**srp9 – Signal recognition particle 9 kDa protein in Danio rerio**

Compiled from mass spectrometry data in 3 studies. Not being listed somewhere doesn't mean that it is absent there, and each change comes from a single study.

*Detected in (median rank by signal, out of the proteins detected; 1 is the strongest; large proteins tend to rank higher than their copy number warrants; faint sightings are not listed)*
liver [rank 1200 of 5200 (1 study)]
PAC2 cells [rank 2600 of 6400 (1 study)]
larval trunk [rank 3200 of 5700 (1 study)]